## Drosophila melanogaster ClpP, ATP-dependent Clp protease proteolytic subunit

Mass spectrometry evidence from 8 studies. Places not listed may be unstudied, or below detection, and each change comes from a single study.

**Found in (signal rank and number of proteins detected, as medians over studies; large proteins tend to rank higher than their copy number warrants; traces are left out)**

testis | #830 of 5700 (1 study)
flight muscle | #740 of 2200 (1 study)
head | #1600 of 5100 (2 studies, 1300 to 1900)
larva | #2100 of 5100 (2 studies, 1500 to 2700)
prepupa | #2700 of 6900 (1 study)

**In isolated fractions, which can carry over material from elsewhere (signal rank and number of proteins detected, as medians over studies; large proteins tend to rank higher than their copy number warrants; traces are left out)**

L2-4 cells, soluble nuclear extract | #930 of 3800 (1 study)

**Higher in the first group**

fat body of third instar Drosophila melanogaster larvae; POLγ exonuclease-deficient mtDNA mutator vs tamas wild-type control: 2.7× (n=4)
dissected guts of adult female Drosophila melanogaster; P. entomophila infection (16 h) vs uninfected: 1.6× (n=5)